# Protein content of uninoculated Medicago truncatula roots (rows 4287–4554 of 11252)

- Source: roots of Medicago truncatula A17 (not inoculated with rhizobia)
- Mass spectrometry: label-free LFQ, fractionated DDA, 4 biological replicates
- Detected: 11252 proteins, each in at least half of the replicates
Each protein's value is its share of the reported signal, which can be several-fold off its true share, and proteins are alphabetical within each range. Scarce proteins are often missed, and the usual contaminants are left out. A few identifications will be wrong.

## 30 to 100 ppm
id	protein
11406438	Putative amidase
11406805	Putative nucleotide-binding alpha-beta plait domain, RNPS1, RNA recognition
11407577	Like-COV protein
11407582	Plant cadmium resistance protein
11409261	Putative Zinc finger, RanBP2-type, nucleotide-binding alpha-beta plait domain-containing protein
11410615	NAD(P)H:quinone oxidoreductase, type IV protein
11410728	Cysteine synthase
11410782	2OG-Fe(II) oxygenase family oxidoreductase
11410822	Putative xenobiotic-transporting ATPase
11410857	Inositol 2-dehydrogenase-like protein
11410912	Calmodulin-binding receptor-like cytoplasmic kinase
11411229	Class I glutamine amidotransferase superfamily protein
11411339	Glutathione S-transferase, amino-terminal domain protein
11411618	LRR receptor-like kinase family protein
11411838	Plant acid phosphatase
11412878	Derlin
11413239	Phosphoenolpyruvate carboxylase
11413300	Putative tetratricopeptide-like helical domain-containing protein
11414166	Phenylalanine ammonia-lyase
11414677	Annexin
11415029	50S ribosomal protein L23
11415201	PRA1 family protein
11415768	Putative tetratricopeptide-like helical domain-containing protein
11416366	Putative triacylglycerol lipase
11416440	Uroporphyrinogen decarboxylase
11416697	Proteasome subunit alpha type
11416976	Matrix metalloproteinase
11417543	Putative nucleotide-binding alpha-beta plait domain-containing protein
11417871	Putative small VCP/p97-interacting protein
11418219	Phenylcoumaran benzylic ether reductase-like protein Fi1
11419111	LysM-domain receptor-like kinase
11419136	4-coumarate:CoA ligase-like protein
11419142	Chromoplast lycopene beta-cyclase
11419305	Nucleoporin seh1-like protein
11419352	Glyoxysomal fatty acid beta-oxidation MFP-A protein
11419536	Lysine decarboxylase family protein
11419727	ACT-like tyrosine kinase family protein
11420530	Uncharacterized protein
11420567	Putative NEMP family protein
11420686	Gamma-tubulin complex component
11422104	Transmembrane protein, putative
11423046	Nucleolysin TIAR-like protein
11423254	Proteasome-associated ECM29-like protein
11423336	Nucleic acid-binding protein, putative
11424225	Cytochrome P450 family protein
11424235	Receptor-like serine/threonine-protein kinase
11424483	Viral A-type inclusion protein, putative
11425381	Protein transporter, putative
11425656	Glutathione synthetase
11425826	Putative transcription factor WD40-like family
11426775	Ubiquinone biosynthesis O-methyltransferase, mitochondrial
11426822	Ubiquitin-fold modifier-conjugating enzyme 1
11427062	Alpha-mannosidase
11427220	Putative ribonuclease Z
11428474	Peroxidase
11429166	Putative squalene/phytoene synthase
11429667	Putative P-loop containing nucleoside triphosphate hydrolase
11429773	Putative ribosomal protein L28
11429945	Oxygen-evolving enhancer protein 2-1
11430201	Peptide/nitrate transporter plant
11430677	D-glycerate dehydrogenase/hydroxypyruvate reductase
11430997	Putative nucleotide-binding alpha-beta plait domain-containing protein
11431480	DEAD-box ATP-dependent RNA helicase-like protein
11431784	Eukaryotic translation initiation factor SUI1-like protein
11431842	Coclaurine N-methyltransferase
11432258	Histone H2A
11432354	Putative polar-amino-acid-transporting ATPase
11432382	Nitrate transporter 1
11433272	Putative nucleotide-binding alpha-beta plait domain-containing protein
11433338	Putative transcription factor ssDNA-binding-TF family
11434516	Microtubule-associated protein 70-1
11434768	Glucosamine 6-phosphate N-acetyltransferase
11434947	BSD domain protein
11435414	Flavonol synthase/flavanone 3-hydroxylase
11435598	Mesoderm development candidate 2
11436176	Putative small GTPase superfamily, P-loop containing nucleoside triphosphate hydrolase
11437512	Heat shock transcription factor B2A
11437516	Phospholipase D
11437572	Cyclic nucleotide-gated ion channel-like protein
11437772	Glycoside hydrolase family 79 amino-terminal domain protein
11437832	Prolyl 4-hydroxylase subunit alpha-like protein
11438321	Nucleoporin protein Ndc1-Nup
11438899	Cytochrome b561 and DOMON domain-containing protein
11439130	Putative peptidase Do
11439438	Putative peptidase Do
11439452	Iron-sulfur cluster assembly protein
11439965	Peptidylprolyl isomerase
11440543	Conserved oligomeric Golgi complex subunit 8
11440944	Long-chain acyl-CoA synthetase
11441325	RALF-like protein
11441392	Putative methionine adenosyltransferase
11441666	Cellulose synthase-like protein
11442155	RNA polymerase II transcription mediators protein
11442238	Mechanosensitive ion channel protein
11442898	ATP-dependent Clp protease regulatory subunit ClpX
11443809	Cellulose synthase
11443885	AT3g20300/MQC12_5
11444220	C2
11444777	Putative transcription factor WD40-like family
11444955	Transducin family protein/WD-40 repeat protein
11445386	Galactose oxidase/kelch repeat protein
11445528	GroES chaperonin
11446162	DUF642 family protein
11446423	Heat shock protein 70 (HSP70)-interacting protein, putative
11446921	Eukaryotic translation initiation factor 2c, putative
25479554	Importin 9
25480060	Glutamine cyclotransferase
25480578	Glycosyltransferase
25481052	LRR and NB-ARC domain disease resistance protein
25481858	Transmembrane protein, putative
25482112	Protein phosphatase
25482934	Leaf and flower-like protein
25483672	MD-like lipid recognition domain protein/ML domain protein
25483673	MD-like lipid recognition domain protein/ML domain protein
25483791	Uncharacterized protein
25483834	Alpha/beta fold hydrolase
25483937	Putative small monomeric GTPase
25484486	AT-hook motif nuclear-localized protein
25484506	Isoflavone-7-O-methyltransferase
25484677	Viral A-type inclusion protein, putative
25485443	Grap2/cyclin-D-interacting protein
25485483	Fiber protein Fb34
25485490	50S ribosomal protein L15
25485800	Transmembrane protein, putative
25486004	Putative transcription factor WD40-like family
25486288	Haloacid dehalogenase-like hydrolase
25486302	Peroxidase
25486508	Putative tubulin-tyrosine ligase/Tubulin polyglutamylase, leucine-rich repeat domain, L
25486908	50S ribosomal protein L7/L12
25487401	Malectin/receptor-like kinase family protein
25487536	Aldo/keto reductase family oxidoreductase
25487626	Catalytic/protein phosphatase type 2C
25487896	GRAS family transcription factor
25488391	Class II knotted-like homeobox protein
25488993	Pyridoxal phosphate homeostasis protein
25489109	Cytochrome b561 and DOMON domain-containing protein
25489120	50S ribosomal protein L19-2
25489149	RNA recognition motif
25489424	Glycoside hydrolase family 3 amino-terminal domain protein
25489647	Choline-phosphate cytidylyltransferase
25491555	Putative uracil phosphoribosyltransferase
25492103	TraB family protein
25492168	Outer envelope protein
25492370	DNA ligase
25492546	Putative S-phase kinase-associated protein
25492944	Putative nucleotide-binding alpha-beta plait domain-containing protein
25493067	Cytochrome P450 family flavone synthase
25493205	Putative PSP, proline-rich
25493300	Methyltransferase/nucleic acid-binding protein
25493913	Isoaspartyl peptidase/L-asparaginase
25494028	Alpha/beta-hydrolase superfamily protein
25494107	Tyrosine--tRNA ligase
25494427	PfkB family carbohydrate kinase
25495288	Aldose 1-epimerase
25495545	Glycoside hydrolase family 81 protein
25496103	Fructose-1,6-bisphosphatase, cytosolic
25496525	NAD(P)-binding rossmann-fold protein
25496992	Cytoplasmic-like arginine-tRNA ligase
25497281	AGC family Serine/Threonine kinase family protein
25497360	Eukaryotic peptide chain release factor subunit 1-3
25497377	Bark storage-like protein
25497757	LRR receptor-like kinase family protein
25498271	Acyl-[acyl-carrier-protein] hydrolase
25498622	PRA1 family protein
25498917	Sister chromatid cohesion 1 protein
25499041	Galactinol-raffinose galactosyltransferase
25499146	Homocysteine S-methyltransferase-like protein
25499231	Putative signal recognition particle, SRP19 subunit
25499496	Syntaxin of plants 122 protein
25499683	Putative tRNA(His) guanylyltransferase
25499717	L-allo-threonine aldolase-like protein
25500069	Patatin
25500098	Germin-like protein
25500180	NADP-dependent alkenal double bond reductase
25500415	Serine/threonine-protein phosphatase 2A 55 kDa regulatory subunit B
25500419	Embryo defective 140 protein
25500967	Ubiquitin-related modifier 1 homolog
25501481	High affinity nitrate transporter 2.7
25502236	Glutamine-dependent NAD(+) synthetase
25502425	Lipid transfer protein
A0A072TJV7	Serine/threonine phosphatase family, 2C domain protein
A0A072TKA7	Putative CAP Gly-rich domain-containing protein
A0A072TMN5	CTC-interacting domain protein
A0A072TSJ2	Alpha amylase domain protein
A0A072U5E2	Exportin-4 protein, putative
A0A072UHU9	Disease resistance protein (TIR-NBS-LRR class), putative
A0A072UJS6	Putative DDHD domain, alpha/Beta hydrolase
A0A072ULG8	Expansin A1
A0A072UMA6	Phosphoribulokinase/uridine kinase-like protein
A0A072UQ86	Geranylgeranyl pyrophosphate synthase
A0A072US52	U-box kinase family protein
A0A072US78	Valacyclovir hydrolase, putative
A0A072USQ3	U-box kinase family protein
A0A072UWH8	Disease resistance protein (CC-NBS-LRR class) family protein
A0A072UY04	2OG-Fe(II) oxygenase family oxidoreductase
A0A072VAK2	Chlorophyll a-b binding protein, chloroplastic
A0A072VFI4	Filament-plant-like protein
A0A072VJG2	Suppressor of auxin resistance 1 protein
A0A072VRP6	Calcium-binding EF hand-like protein
B7FK31	UDP-glucose 4-epimerase
CYN	Cyanate hydratase
FAAH	Fatty acid amide hydrolase
G7I5H6	2OG-Fe(II) oxygenase family oxidoreductase
G7IAV6	Ferredoxin reductase-like NAD(P) binding domain protein
G7IC27	Elongation factor 1-alpha
G7INL0	Cellulose synthase-like protein D3
G7ISG9	Serine/Threonine-kinase PBS1-like protein
G7ITS6	BZIP family transcription factor
G7IV59	Mn-specific cation diffusion facilitator transporter MTP8.1
G7IVK6	Phenylcoumaran benzylic ether reductase-like protein
G7IW51	Splicing factor subunit
G7J1M7	LRR and NB-ARC domain disease resistance protein
G7J360	Lysine ketoglutarate reductase trans-splicing protein
G7J4S8	Amine oxidase
G7J7V1	Auxin response factor
G7J922	Nascent proteinassociated complex alpha chain
G7JGL7	S-acyltransferase
G7JNL7	C2 and GRAM domain plant-like protein
G7JPJ2	Protein arginine methyltransferase NDUFAF7
G7JT63	Inter-alpha-trypsin inhibitor heavy chain-like protein
G7JYB8	Putative metallo-beta-lactamase
G7K8M5	Aspartate carbamoyltransferase 1
G7KER0	Putative PH domain-containing protein
G7KKS5	Glycoside hydrolase family 1 protein
G7KN84	Tether containing UBX domain for GLUT4-like protein
G7KRU6	WD repeat phosphoinositide-interacting-like protein
G7L261	GYF domain protein
G7L5M9	2OG-Fe(II) oxygenase family oxidoreductase
G7L5Z2	1,4-alpha-glucan-branching enzyme 1, chloroplastic/amyloplastic
G7LFS2	DUF668 family protein
G7LI03	Glutathione S-transferase theta
HCAR	7-hydroxymethyl chlorophyll a reductase
I3SKR8	Pectin acetylesterase
I3T1D0	Lactoylglutathione lyase
MTR_0274s0020	Putative dTMP kinase
MTR_1g038793	p-loop nucleoside triphosphate hydrolase superfamily protein
MTR_1g086340	Polyketide cyclase/dehydrase and lipid transporter
MTR_1g093060	50S ribosomal protein L3P
MTR_2g010540	Putative S-adenosyl-L-methionine-dependent methyltransferase
MTR_2g010720	Salt stress response/antifungal domain protein
MTR_2g054880	Arginine N-methyltransferase, putative
MTR_2g062930	Photosystem II reaction center protein H
MTR_2g069060	2OG-Fe(II) oxygenase family oxidoreductase
MTR_2g071640	Tobamovirus multiplication 2B protein
MTR_2g098850	Cyclin-like protein
MTR_3g037570	Peptidyl-prolyl cis-trans isomerase
MTR_3g108600	Glucan endo-1,3-beta-glucosidase-like protein
MTR_4g009340	UPF0481 plant-like protein
MTR_5g080880	Glycoprotein family protein
MTR_5g089330	Parvulin-type peptidyl prolyl cis/trans isomerase
MTR_5g095720	DEK carboxy-terminal domain protein
MTR_6g022320	Peptidyl serine alpha-galactosyltransferase
MTR_6g032970	Evolutionarily carboxy-terminal region protein
MTR_6g477780	Beta-amylase
MTR_6g478000	Sucrose synthase
MTR_7g055710	UDP-glucosyltransferase family protein
MTR_7g406950	HEAT repeat 5B-like protein
MTR_8g052120	Receptor-like serine/threonine-protein kinase
MTR_8g063790	Putative alpha,alpha-trehalose-phosphate synthase (UDP-forming), Trehalose-phosphatase
MTR_8g076890	Thioredoxin-like/ATP-binding protein
MTR_8g079355	NBS-LRR resistance protein
MTR_8g101950	Peptidase M16 inactive domain protein
MTR_8g102770	Protein phosphatase 1 regulatory subunit 7
P5CS3	Delta-1-pyrroline-5-carboxylate synthase
PAP1	Purple acid phosphatase
petB	Cytochrome b6
Q2HU52	Coiled-coil vesicle tethering protein, putative
rps3	30S ribosomal protein S3